# Serum phospholipids in C57BL/6 mice after nine months on a high-fat diet versus chow

Male C57BL/6 mice were fed either standard chow or a high-fat diet for nine months, both with plain drinking water. The diets differ in fat source as well as amount: the high-fat diet used lard and soybean oil, while the chow used fish meal and vegetable and canola oils. Serum phosphatidylinositols, phosphatidylethanolamines, phosphatidylglycerols and sphingoid-base phosphates were measured by targeted LC-MS/MS.

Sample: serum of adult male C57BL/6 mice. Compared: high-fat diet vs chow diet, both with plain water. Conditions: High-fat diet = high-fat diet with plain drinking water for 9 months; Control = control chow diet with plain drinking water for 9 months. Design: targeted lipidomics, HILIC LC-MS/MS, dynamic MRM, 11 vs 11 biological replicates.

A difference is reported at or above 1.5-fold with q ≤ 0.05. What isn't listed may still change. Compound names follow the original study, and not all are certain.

Of 89 compounds tested, 24 were higher and 20 lower in “High-fat diet” than in “Control”.

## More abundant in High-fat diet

| compound | fold change | replicates agreeing |
| --- | --- | --- |
| PG 18:1/18:1 | 5.4-fold | 11/11 |
| PG 18:2_18:1 | 5-fold | 11/11 |
| PG 20:4_16:1 | 3.7-fold | 11/11 |
| PG 18:2_16:0 | 3.7-fold | 11/11 |
| PG 18:2_18:0 | 3.6-fold | 11/11 |
| PE O-38:4 | 3.5-fold | 11/11 |
| PG 20:4_16:0 | 3.5-fold | 11/11 |
| SPBP 18:0;O2 | 3.5-fold | 11/11 |
| PE P-38:3 | 3.4-fold | 11/11 |
| PG 16:1_16:0 | 3.3-fold | 11/11 |
| PG 18:1_18:0 | 3.2-fold | 11/11 |
| PG 18:0_16:0 | 3.2-fold | 11/11 |
| PG 16:0/18:1 | 2.2-fold | 11/11 |
| PG 18:1_16:1 | 2-fold | 11/11 |
| S1P | 1.9-fold | 11/11 |
| PE O-40:5 | 1.9-fold | 11/11 |
| PE P-40:5 or PE O-40:6 | 1.8-fold | 11/11 |
| PI 38:4 | 1.7-fold | 11/11 |
| PE O-36:4 | 1.7-fold | 11/11 |
| PE P-36:3 | 1.7-fold | 11/11 |
| PE 38:4 | 1.7-fold | 11/11 |
| PE P-38:2 | 1.6-fold | 11/11 |
| PE O-38:3 | 1.6-fold | 11/11 |
| PI 38:3 | 1.5-fold | 11/11 |

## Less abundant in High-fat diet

| molecule | fold change | replicates agreeing |
| --- | --- | --- |
| PE 32:2 | 2.7-fold | 11/11 |
| PE 36:5 | 2.6-fold | 11/11 |
| PE 34:3 | 2.4-fold | 11/11 |
| PI 34:3 | 2.3-fold | 11/11 |
| PE 32:1 | 2.2-fold | 11/11 |
| PI 34:2 | 2.2-fold | 11/11 |
| PE P-34:2 | 1.9-fold | 11/11 |
| PE P-34:1 or PE O-34:2 | 1.8-fold | 11/11 |
| PI P-34:1 | 1.8-fold | 11/11 |
| PI 32:3 | 1.8-fold | 11/11 |
| PI 36:3 | 1.8-fold | 11/11 |
| PE 34:2 | 1.7-fold | 11/11 |
| PI 32:2 | 1.7-fold | 11/11 |
| PE P-32:0 | 1.7-fold | 11/11 |
| PE 38:2 | 1.7-fold | 11/11 |
| PE 40:7 | 1.6-fold | 11/11 |
| PI 34:1 | 1.6-fold | 11/11 |
| PI 34:0 | 1.6-fold | 11/11 |
| PI 36:1 | 1.6-fold | 11/11 |
| PI 36:2 | 1.5-fold | 11/11 |

Phosphatidylglycerol species rise most, together with sphinganine-1-phosphate, sphingosine-1-phosphate and several arachidonate-containing PE and PI species. Several species likely carrying n-3 chains, such as PE 36:5 and PE 40:7, fall. That pattern probably reflects the fish-derived versus lard and soybean fat sources as much as the fat content.